== Small molecules in gastrocnemius muscle of sedentary adult female F344 rats (negative-mode LC-MS) ==

Gastrocnemius muscle was taken from adult female Fischer 344 rats, about six months old at the start, that served as sedentary controls in an eight-week treadmill endurance training study. The controls were placed on a stationary treadmill for 15 minutes a day, five days a week, to match the handling of the trained animals. Muscle powder was analysed by untargeted reversed-phase liquid chromatography–mass spectrometry in negative ion mode, which favours acidic metabolites such as organic acids, fatty acids and bile acids.

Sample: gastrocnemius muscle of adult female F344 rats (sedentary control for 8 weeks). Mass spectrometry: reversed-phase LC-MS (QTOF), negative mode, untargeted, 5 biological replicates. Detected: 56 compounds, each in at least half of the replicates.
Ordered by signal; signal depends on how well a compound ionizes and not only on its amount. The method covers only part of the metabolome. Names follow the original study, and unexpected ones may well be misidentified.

Taurine
Citric acid
Tryptophan
Phenylalanine
Lactic acid
Tyrosine
FA 22:6
Histidine
Sphingosine 1-phosphate
Malic acid
Tauro-alpha-muricholic acid or Tauro-beta-muricholic acid
Uric acid
2-Hydroxybutyric acid
Glutamine
3-Hydroxybutyric acid
4-Methyl-2-oxopentanoic acid
Glutamic acid
Glycocholic acid
Glycohyocholic acid
Tauromuricholic acid
3-Methyl-2-oxopentanoic acid
Tauro-alpha-muricholic acid
EPA
Uridine
Cholic acid
Hydroxyphenyllactic acid
Phenylacetic acid
FA 22:5
Aspartic acid
Serine
Hippuric acid
Chenodeoxycholic acid
FA 18:3
Tauroursodeoxycholic acid
Taurohyodeoxycholic acid
Deoxycholic acid
Deoxycytidine
gamma-Glutamylleucine
Kynurenic acid
omega-Muricholic acid
Threonine
alpha-Muricholic acid
cis-Aconitic acid
Ursodeoxycholic acid
3-Hydroxybenzoic acid
Hyodeoxycholic acid
beta-Muricholic acid
N-Acetylleucine
FA 8:0;O
FA 10:0
Phenyllactic acid
Hydroxyindoleacetic acid
N-Acetylphenylalanine
Indolelactic acid
FA 14:2
FA 18:4

Taurine gives by far the strongest signal, followed by citric acid, aromatic amino acids and lactic acid, which fits skeletal muscle metabolism. The many conjugated and free bile acids, including the rodent-specific muricholic acids, most likely come from blood circulating through the tissue rather than being made in muscle. Signal intensity in untargeted negative-mode data depends on how well each compound ionizes, so ranks across different compound classes are only a rough guide to relative amounts.